Title: Probable hydrolase (PA2698) in Pseudomonas aeruginosa

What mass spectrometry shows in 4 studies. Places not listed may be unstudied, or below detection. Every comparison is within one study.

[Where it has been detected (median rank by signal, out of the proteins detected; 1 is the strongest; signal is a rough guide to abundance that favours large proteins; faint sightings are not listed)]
cultured cells; no. 1700 of 2800 (3 studies, 1200 to 2300)

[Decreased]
oxaborole-resistant mutant 5 vs wild type [Pseudomonas aeruginosa cultured in LB medium to early stationary phase]: 2.1x (n=4)
oxaborole-resistant mutant 7 vs wild type [Pseudomonas aeruginosa cultured in LB medium to early stationary phase]: 2.3x (n=4)
10 µM D3 vs DMSO [Pseudomonas aeruginosa PAO1 cells]: 1.5x (n=4)